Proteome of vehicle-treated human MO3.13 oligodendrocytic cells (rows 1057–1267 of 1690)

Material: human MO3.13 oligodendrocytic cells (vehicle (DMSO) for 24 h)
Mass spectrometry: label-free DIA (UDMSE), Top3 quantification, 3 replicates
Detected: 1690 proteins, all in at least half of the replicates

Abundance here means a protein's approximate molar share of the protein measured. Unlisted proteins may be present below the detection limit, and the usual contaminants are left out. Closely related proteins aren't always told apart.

| Rank | Gene name | Accession | Protein name | Amount (ppm) | Detected in |
| --- | --- | --- | --- | --- | --- |
| 1057 | YARS1 | P54577 | Tyrosine--tRNA ligase, cytoplasmic | 110 | 3/3 |
| 1058 | CRMP1 | Q14194 | Dihydropyrimidinase-related protein 1 | 110 | 3/3 |
| 1059 | SRP68 | Q9UHB9 | Signal recognition particle subunit SRP68 | 110 | 3/3 |
| 1060 | SEC13 | P55735 | Protein SEC13 homolog | 110 | 3/3 |
| 1061 | ACOT9 | Q9Y305 | Acyl-coenzyme A thioesterase 9, mitochondrial | 110 | 3/3 |
| 1062 | AAAS | Q9NRG9 | Aladin | 110 | 2/3 |
| 1063 | ZNF638 | Q14966 | Zinc finger protein 638 | 110 | 3/3 |
| 1064 | MYO18A | Q92614 | Unconventional myosin-XVIIIa | 110 | 3/3 |
| 1065 | PURA | Q00577 | Transcriptional activator protein Pur-alpha | 110 | 3/3 |
| 1066 | SMARCC2 | Q8TAQ2 | SWI/SNF complex subunit SMARCC2 | 110 | 3/3 |
| 1067 | RAC1/RAC2/RAC3 | P63000 | Ras-related C3 botulinum toxin substrate 1 | 110 | 3/3 |
| 1068 | DNAJA3 | Q96EY1 | DnaJ homolog subfamily A member 3, mitochondrial | 110 | 3/3 |
| 1069 | ACBD3 | Q9H3P7 | Golgi resident protein GCP60 | 110 | 3/3 |
| 1070 | ECH1 | Q13011 | Delta(3,5)-Delta(2,4)-dienoyl-CoA isomerase, mitochondrial | 110 | 3/3 |
| 1071 | CNPY3 | Q9BT09 | Protein canopy homolog 3 | 110 | 3/3 |
| 1072 | GFAP | P14136 | Glial fibrillary acidic protein | 110 | 3/3 |
| 1073 | RAB1B | Q9H0U4 | Ras-related protein Rab-1B | 110 | 3/3 |
| 1074 | CYB5B | O43169 | Cytochrome b5 type B | 110 | 3/3 |
| 1075 | IRF2BP2 | Q7Z5L9 | Interferon regulatory factor 2-binding protein 2 | 110 | 3/3 |
| 1076 | AP3B1 | O00203 | AP-3 complex subunit beta-1 | 110 | 3/3 |
| 1077 | TTC21A | Q8NDW8 | Tetratricopeptide repeat protein 21A | 110 | 3/3 |
| 1078 | MTA2 | O94776 | Metastasis-associated protein MTA2 | 110 | 3/3 |
| 1079 | UBA2 | Q9UBT2 | SUMO-activating enzyme subunit 2 | 100 | 3/3 |
| 1080 | RAB1A/RAB8A/RAB1C/… | P62820 | Ras-related protein Rab-1A | 100 | 3/3 |
| 1081 | MTCH2 | Q9Y6C9 | Mitochondrial carrier homolog 2 | 100 | 3/3 |
| 1082 | PTK7 | Q13308 | Inactive tyrosine-protein kinase 7 | 100 | 3/3 |
| 1083 | ZC3H18 | Q86VM9 | Zinc finger CCCH domain-containing protein 18 | 100 | 3/3 |
| 1084 | NMD3 | Q96D46 | 60S ribosomal export protein NMD3 | 100 | 3/3 |
| 1085 | BCHE | P06276 | Cholinesterase | 100 | 3/3 |
| 1086 | CXorf49 | A8MYA2 | Uncharacterized protein CXorf49 | 100 | 3/3 |
| 1087 | NAP1L4 | Q99733 | Nucleosome assembly protein 1-like 4 | 100 | 3/3 |
| 1088 | HDAC2/HDAC3 | Q92769 | Histone deacetylase 2 | 100 | 3/3 |
| 1089 | PRKG1 | Q13976 | cGMP-dependent protein kinase 1 | 100 | 3/3 |
| 1090 | CLIC4 | Q9Y696 | Chloride intracellular channel protein 4 | 100 | 3/3 |
| 1091 | SGTA | O43765 | Small glutamine-rich tetratricopeptide repeat-containing protein alpha | 100 | 3/3 |
| 1092 | PIBF1 | Q8WXW3 | Progesterone-induced-blocking factor 1 | 100 | 3/3 |
| 1093 | EIF4E | P06730 | Eukaryotic translation initiation factor 4E | 100 | 3/3 |
| 1094 | VPS13C | Q709C8 | Intermembrane lipid transfer protein VPS13C | 100 | 3/3 |
| 1095 | FLII | Q13045 | Protein flightless-1 homolog | 100 | 3/3 |
| 1096 | NCAPH | Q15003 | Condensin complex subunit 2 | 100 | 3/3 |
| 1097 | GIGYF2 | Q6Y7W6 | GRB10-interacting GYF protein 2 | 100 | 3/3 |
| 1098 | CSTF2T | Q9H0L4 | Cleavage stimulation factor subunit 2 tau variant | 100 | 3/3 |
| 1099 | SART1 | O43290 | U4/U6.U5 tri-snRNP-associated protein 1 | 100 | 3/3 |
| 1100 | BRD4 | O60885 | Bromodomain-containing protein 4 | 100 | 3/3 |
| 1101 | GSTP1 | P09211 | Glutathione S-transferase P | 100 | 3/3 |
| 1102 | SRSF5 | Q13243 | Serine/arginine-rich splicing factor 5 | 100 | 3/3 |
| 1103 | MYO6 | Q9UM54 | Unconventional myosin-VI | 100 | 3/3 |
| 1104 | STX12 | Q86Y82 | Syntaxin-12 | 99 | 3/3 |
| 1105 | SRP72 | O76094 | Signal recognition particle subunit SRP72 | 99 | 3/3 |
| 1106 | ILVBL | A1L0T0 | 2-hydroxyacyl-CoA lyase 2 | 99 | 3/3 |
| 1107 | IDI1 | Q13907 | Isopentenyl-diphosphate Delta-isomerase 1 | 99 | 3/3 |
| 1108 | CELF1 | Q92879 | CUGBP Elav-like family member 1 | 98 | 3/3 |
| 1109 | GLUD2 | P49448 | Glutamate dehydrogenase 2, mitochondrial | 98 | 3/3 |
| 1110 | UBQLN2 | Q9UHD9 | Ubiquilin-2 | 98 | 3/3 |
| 1111 | VPS35 | Q96QK1 | Vacuolar protein sorting-associated protein 35 | 98 | 3/3 |
| 1112 | RBM17 | Q96I25 | Splicing factor 45 | 98 | 3/3 |
| 1113 | U2AF1/U2AF1L4 | Q01081 | Splicing factor U2AF 35 kDa subunit | 98 | 3/3 |
| 1114 | DDX46 | Q7L014 | Probable ATP-dependent RNA helicase DDX46 | 98 | 3/3 |
| 1115 | GALNT2 | Q10471 | Polypeptide N-acetylgalactosaminyltransferase 2 | 98 | 3/3 |
| 1116 | RPL30 | P62888 | Large ribosomal subunit protein eL30 | 98 | 3/3 |
| 1117 | PTMA | P06454 | Prothymosin alpha | 98 | 3/3 |
| 1118 | MTX2 | O75431 | Metaxin-2 | 97 | 3/3 |
| 1119 | MPHOSPH10 | O00566 | U3 small nucleolar ribonucleoprotein protein MPP10 | 97 | 3/3 |
| 1120 | UGP2 | Q16851 | UTP--glucose-1-phosphate uridylyltransferase | 97 | 3/3 |
| 1121 | TCEA1 | P23193 | Transcription elongation factor A protein 1 | 97 | 3/3 |
| 1122 | NOL6 | Q9H6R4 | Nucleolar protein 6 | 96 | 3/3 |
| 1123 | RBM15 | Q96T37 | RNA-binding protein 15 | 96 | 3/3 |
| 1124 | COPS3 | Q9UNS2 | COP9 signalosome complex subunit 3 | 95 | 3/3 |
| 1125 | ASAH1 | Q13510 | Acid ceramidase | 94 | 3/3 |
| 1126 | NOC2L | Q9Y3T9 | Nucleolar complex protein 2 homolog | 94 | 3/3 |
| 1127 | MAK16 | Q9BXY0 | Protein MAK16 homolog | 94 | 3/3 |
| 1128 | HK2 | P52789 | Hexokinase-2 | 93 | 3/3 |
| 1129 | WARS1 | P23381 | Tryptophan--tRNA ligase, cytoplasmic | 93 | 3/3 |
| 1130 | PLS3 | P13797 | Plastin-3 | 92 | 3/3 |
| 1131 | LBR | Q14739 | Delta(14)-sterol reductase LBR | 92 | 3/3 |
| 1132 | STRBP | Q96SI9 | Spermatid perinuclear RNA-binding protein | 92 | 3/3 |
| 1133 | UQCRFS1 | P47985 | Cytochrome b-c1 complex subunit Rieske, mitochondrial | 92 | 3/3 |
| 1134 | ODR4 | Q5SWX8 | Protein odr-4 homolog | 91 | 3/3 |
| 1135 | RFC5 | P40937 | Replication factor C subunit 5 | 91 | 3/3 |
| 1136 | QDPR | P09417 | Dihydropteridine reductase | 91 | 3/3 |
| 1137 | RAB11B/RAB11A | Q15907 | Ras-related protein Rab-11B | 91 | 3/3 |
| 1138 | NAGK | Q9UJ70 | N-acetyl-D-glucosamine kinase | 91 | 3/3 |
| 1139 | ZMPSTE24 | O75844 | CAAX prenyl protease 1 homolog | 91 | 3/3 |
| 1140 | SRSF10/SRSF12 | O75494 | Serine/arginine-rich splicing factor 10 | 91 | 3/3 |
| 1141 | LARS2 | Q15031 | Leucine--tRNA ligase, mitochondrial | 90 | 3/3 |
| 1142 | PSMD13 | Q9UNM6 | 26S proteasome non-ATPase regulatory subunit 13 | 90 | 3/3 |
| 1143 | FNDC3A | Q9Y2H6 | Fibronectin type-III domain-containing protein 3A | 90 | 3/3 |
| 1144 | EIF3CL | B5ME19 | Eukaryotic translation initiation factor 3 subunit C-like protein | 90 | 3/3 |
| 1145 | PMFBP1 | Q8TBY8 | Polyamine-modulated factor 1-binding protein 1 | 90 | 3/3 |
| 1146 | GTF2E1 | P29083 | General transcription factor IIE subunit 1 | 90 | 3/3 |
| 1147 | FLOT2 | Q14254 | Flotillin-2 | 90 | 3/3 |
| 1148 | DSTN | P60981 | Destrin | 90 | 3/3 |
| 1149 | HMCN2 | Q8NDA2 | Hemicentin-2 | 90 | 3/3 |
| 1150 | MYG1 | Q9HB07 | MYG1 exonuclease | 90 | 3/3 |
| 1151 | CCZ1B/CCZ1 | P86790 | Vacuolar fusion protein CCZ1 homolog B | 89 | 3/3 |
| 1152 | HMGB1/HMGB1P1 | P09429 | High mobility group protein B1 | 89 | 3/3 |
| 1153 | PDPR | Q8NCN5 | Pyruvate dehydrogenase phosphatase regulatory subunit, mitochondrial | 89 | 3/3 |
| 1154 | PFKM | P08237 | ATP-dependent 6-phosphofructokinase, muscle type | 89 | 3/3 |
| 1155 | NUP214 | P35658 | Nuclear pore complex protein Nup214 | 89 | 3/3 |
| 1156 | DDX50 | Q9BQ39 | ATP-dependent RNA helicase DDX50 | 89 | 3/3 |
| 1157 | ALDH6A1 | Q02252 | Methylmalonate-semialdehyde/malonate-semialdehyde dehydrogenase [acylating], mitochondrial | 88 | 3/3 |
| 1158 | GNB1 | P62873 | Guanine nucleotide-binding protein G(I)/G(S)/G(T) subunit beta-1 | 88 | 3/3 |
| 1159 | MSH6 | P52701 | DNA mismatch repair protein Msh6 | 88 | 3/3 |
| 1160 | NIFK | Q9BYG3 | MKI67 FHA domain-interacting nucleolar phosphoprotein | 88 | 3/3 |
| 1161 | SLC25A1 | P53007 | Tricarboxylate transport protein, mitochondrial | 87 | 3/3 |
| 1162 | BAG3 | O95817 | BAG family molecular chaperone regulator 3 | 87 | 3/3 |
| 1163 | CSNK2A1/CSNK2A3 | P68400 | Casein kinase II subunit alpha | 87 | 3/3 |
| 1164 | NUCB2 | P80303 | Nucleobindin-2 | 87 | 3/3 |
| 1165 | ANKRD30A | Q9BXX3 | Ankyrin repeat domain-containing protein 30A | 86 | 3/3 |
| 1166 | LRRC59 | Q96AG4 | Leucine-rich repeat-containing protein 59 | 86 | 3/3 |
| 1167 | KLC4 | Q9NSK0 | Kinesin light chain 4 | 86 | 3/3 |
| 1168 | KIF13B | Q9NQT8 | Kinesin-like protein KIF13B | 86 | 3/3 |
| 1169 | CLPB | Q9H078 | Mitochondrial disaggregase | 86 | 3/3 |
| 1170 | UFD1 | Q92890 | Ubiquitin recognition factor in ER-associated degradation protein 1 | 86 | 3/3 |
| 1171 | ATL3 | Q6DD88 | Atlastin-3 | 86 | 3/3 |
| 1172 | HUNK | P57058 | Hormonally up-regulated neu tumor-associated kinase | 86 | 3/3 |
| 1173 | PDIA5 | Q14554 | Protein disulfide-isomerase A5 | 86 | 3/3 |
| 1174 | RBM25 | P49756 | RNA-binding protein 25 | 85 | 3/3 |
| 1175 | ECPAS | Q5VYK3 | Proteasome adapter and scaffold protein ECM29 | 85 | 3/3 |
| 1176 | RHOT2 | Q8IXI1 | Mitochondrial Rho GTPase 2 | 85 | 3/3 |
| 1177 | PSMD6 | Q15008 | 26S proteasome non-ATPase regulatory subunit 6 | 85 | 3/3 |
| 1178 | SRRM1 | Q8IYB3 | Serine/arginine repetitive matrix protein 1 | 85 | 3/3 |
| 1179 | MARS1 | P56192 | Methionine--tRNA ligase, cytoplasmic | 84 | 3/3 |
| 1180 | NUP133 | Q8WUM0 | Nuclear pore complex protein Nup133 | 84 | 3/3 |
| 1181 | H1-10 | Q92522 | Histone H1.10 | 84 | 3/3 |
| 1182 | EEF1A2 | Q05639 | Elongation factor 1-alpha 2 | 84 | 3/3 |
| 1183 | HNRNPCL1/HNRNPCL3/HNRNPCL4/… | O60812 | Heterogeneous nuclear ribonucleoprotein C-like 1 | 84 | 3/3 |
| 1184 | AP2M1 | Q96CW1 | AP-2 complex subunit mu | 83 | 3/3 |
| 1185 | STAU1 | O95793 | Double-stranded RNA-binding protein Staufen homolog 1 | 83 | 3/3 |
| 1186 | EPHB3 | P54753 | Ephrin type-B receptor 3 | 83 | 3/3 |
| 1187 | PYM1 | Q9BRP8 | Partner of Y14 and mago | 83 | 3/3 |
| 1188 | ERO1A | Q96HE7 | ERO1-like protein alpha | 83 | 3/3 |
| 1189 | PDZRN3 | Q9UPQ7 | E3 ubiquitin-protein ligase PDZRN3 | 83 | 3/3 |
| 1190 | PAG1 | Q9NWQ8 | Phosphoprotein associated with glycosphingolipid-enriched microdomains 1 | 82 | 3/3 |
| 1191 | NAA15 | Q9BXJ9 | N-alpha-acetyltransferase 15, NatA auxiliary subunit | 82 | 3/3 |
| 1192 | CFAP210 | Q0VFZ6 | Cilia- and flagella- associated protein 210 | 82 | 3/3 |
| 1193 | DNM1L | O00429 | Dynamin-1-like protein | 81 | 3/3 |
| 1194 | SLC2A1 | P11166 | Solute carrier family 2, facilitated glucose transporter member 1 | 81 | 3/3 |
| 1195 | TTBK1 | Q5TCY1 | Tau-tubulin kinase 1 | 81 | 3/3 |
| 1196 | DHX36 | Q9H2U1 | ATP-dependent DNA/RNA helicase DHX36 | 81 | 3/3 |
| 1197 | BIRC6 | Q9NR09 | Dual E2 ubiquitin-conjugating enzyme/E3 ubiquitin-protein ligase BIRC6 | 81 | 3/3 |
| 1198 | CKB | P12277 | Creatine kinase B-type | 81 | 3/3 |
| 1199 | FEN1 | P39748 | Flap endonuclease 1 | 80 | 3/3 |
| 1200 | ASS1 | P00966 | Argininosuccinate synthase | 80 | 3/3 |
| 1201 | NUP160 | Q12769 | Nuclear pore complex protein Nup160 | 80 | 3/3 |
| 1202 | BLM | P54132 | RecQ-like DNA helicase BLM | 80 | 3/3 |
| 1203 | MMP10 | P09238 | Stromelysin-2 | 80 | 3/3 |
| 1204 | VAPB | O95292 | Vesicle-associated membrane protein-associated protein B/C | 80 | 3/3 |
| 1205 | PTCD3 | Q96EY7 | Small ribosomal subunit protein mS39 | 79 | 3/3 |
| 1206 | PSMD7 | P51665 | 26S proteasome non-ATPase regulatory subunit 7 | 79 | 3/3 |
| 1207 | CRTAP | O75718 | Cartilage-associated protein | 79 | 3/3 |
| 1208 | PMPCA | Q10713 | Mitochondrial-processing peptidase subunit alpha | 79 | 3/3 |
| 1209 | SDHA | P31040 | Succinate dehydrogenase [ubiquinone] flavoprotein subunit, mitochondrial | 79 | 3/3 |
| 1210 | PPP2R2A/PPP2R2D/PPP2R2B | P63151 | Serine/threonine-protein phosphatase 2A 55 kDa regulatory subunit B alpha isoform | 79 | 3/3 |
| 1211 | PCDHGA2 | Q9Y5H1 | Protocadherin gamma-A2 | 78 | 3/3 |
| 1212 | EPHA7 | Q15375 | Ephrin type-A receptor 7 | 78 | 3/3 |
| 1213 | KIF4A/KIF4B | O95239 | Chromosome-associated kinesin KIF4A | 78 | 3/3 |
| 1214 | COL12A1 | Q99715 | Collagen alpha-1(XII) chain | 78 | 3/3 |
| 1215 | EXOSC7 | Q15024 | Exosome complex component RRP42 | 78 | 3/3 |
| 1216 | ZC3H14 | Q6PJT7 | Zinc finger CCCH domain-containing protein 14 | 77 | 3/3 |
| 1217 | KIFC1 | Q9BW19 | Kinesin-like protein KIFC1 | 77 | 3/3 |
| 1218 | ZC3H15 | Q8WU90 | Zinc finger CCCH domain-containing protein 15 | 77 | 3/3 |
| 1219 | TRPV5 | Q9NQA5 | Transient receptor potential cation channel subfamily V member 5 | 77 | 3/3 |
| 1220 | NUP35 | Q8NFH5 | Nucleoporin NUP35 | 76 | 3/3 |
| 1221 | DNTTIP2 | Q5QJE6 | Deoxynucleotidyltransferase terminal-interacting protein 2 | 76 | 3/3 |
| 1222 | ZNF428 | Q96B54 | Zinc finger protein 428 | 76 | 3/3 |
| 1223 | BAZ1B | Q9UIG0 | Tyrosine-protein kinase BAZ1B | 76 | 3/3 |
| 1224 | S100A8 | P05109 | Protein S100-A8 | 76 | 3/3 |
| 1225 | DRG1 | Q9Y295 | Developmentally-regulated GTP-binding protein 1 | 76 | 3/3 |
| 1226 | ATP2B4 | P23634 | Plasma membrane calcium-transporting ATPase 4 | 75 | 3/3 |
| 1227 | CLTA | P09496 | Clathrin light chain A | 75 | 3/3 |
| 1228 | TMOD3/TMOD2 | Q9NYL9 | Tropomodulin-3 | 75 | 3/3 |
| 1229 | BOD1L1 | Q8NFC6 | Biorientation of chromosomes in cell division protein 1-like 1 | 74 | 3/3 |
| 1230 | CNPY2 | Q9Y2B0 | Protein canopy homolog 2 | 74 | 3/3 |
| 1231 | LARP1 | Q6PKG0 | La-related protein 1 | 73 | 3/3 |
| 1232 | BLTP3A | Q6BDS2 | Bridge-like lipid transfer protein family member 3A | 73 | 3/3 |
| 1233 | TOP2B | Q02880 | DNA topoisomerase 2-beta | 73 | 3/3 |
| 1234 | SNW1 | Q13573 | SNW domain-containing protein 1 | 73 | 3/3 |
| 1235 | RBM26 | Q5T8P6 | RNA-binding protein 26 | 73 | 3/3 |
| 1236 | SFN | P31947 | 14-3-3 protein sigma | 73 | 3/3 |
| 1237 | MYH2/MYH8 | Q9UKX2 | Myosin-2 | 73 | 3/3 |
| 1238 | H1-5 | P16401 | Histone H1.5 | 73 | 3/3 |
| 1239 | STOML2 | Q9UJZ1 | Stomatin-like protein 2, mitochondrial | 73 | 3/3 |
| 1240 | OLA1 | Q9NTK5 | Obg-like ATPase 1 | 72 | 3/3 |
| 1241 | COL5A2 | P05997 | Collagen alpha-2(V) chain | 72 | 3/3 |
| 1242 | VTA1 | Q9NP79 | Vacuolar protein sorting-associated protein VTA1 homolog | 72 | 3/3 |
| 1243 | YME1L1 | Q96TA2 | ATP-dependent zinc metalloprotease YME1L1 | 72 | 3/3 |
| 1244 | SPAG7 | O75391 | Sperm-associated antigen 7 | 72 | 3/3 |
| 1245 | CSTF1 | Q05048 | Cleavage stimulation factor subunit 1 | 72 | 3/3 |
| 1246 | DNAH1 | Q9P2D7 | Dynein axonemal heavy chain 1 | 71 | 3/3 |
| 1247 | SLC1A5 | Q15758 | Neutral amino acid transporter B(0) | 71 | 3/3 |
| 1248 | IDH3A | P50213 | Isocitrate dehydrogenase [NAD] subunit alpha, mitochondrial | 71 | 3/3 |
| 1249 | ITGA6 | P23229 | Integrin alpha-6 | 71 | 3/3 |
| 1250 | CBX1 | P83916 | Chromobox protein homolog 1 | 71 | 3/3 |
| 1251 | MCU | Q8NE86 | Calcium uniporter protein, mitochondrial | 71 | 3/3 |
| 1252 | SUN1 | O94901 | SUN domain-containing protein 1 | 70 | 3/3 |
| 1253 | AIMP1 | Q12904 | Aminoacyl tRNA synthase complex-interacting multifunctional protein 1 | 70 | 3/3 |
| 1254 | ATP1A2 | P50993 | Sodium/potassium-transporting ATPase subunit alpha-2 | 70 | 3/3 |
| 1255 | MCAM | P43121 | Cell surface glycoprotein MUC18 | 70 | 3/3 |
| 1256 | RBBP4 | Q09028 | Histone-binding protein RBBP4 | 70 | 3/3 |
| 1257 | SLC25A16 | P16260 | Solute carrier family 25 member 16 | 70 | 3/3 |
| 1258 | ERP29 | P30040 | Endoplasmic reticulum resident protein 29 | 70 | 3/3 |
| 1259 | NCLN | Q969V3 | BOS complex subunit NCLN | 70 | 3/3 |
| 1260 | FYCO1 | Q9BQS8 | FYVE and coiled-coil domain-containing protein 1 | 70 | 3/3 |
| 1261 | WDR5 | P61964 | WD repeat-containing protein 5 | 70 | 3/3 |
| 1262 | STUB1 | Q9UNE7 | E3 ubiquitin-protein ligase CHIP | 70 | 3/3 |
| 1263 | HNRNPLL | Q8WVV9 | Heterogeneous nuclear ribonucleoprotein L-like | 69 | 3/3 |
| 1264 | RPL14 | P50914 | Large ribosomal subunit protein eL14 | 69 | 3/3 |
| 1265 | ALDH1L2 | Q3SY69 | Mitochondrial 10-formyltetrahydrofolate dehydrogenase | 69 | 3/3 |
| 1266 | SEPTIN14 | Q6ZU15 | Septin-14 | 69 | 3/3 |
| 1267 | BPNT1 | O95861 | 3'(2'),5'-bisphosphate nucleotidase 1 | 68 | 3/3 |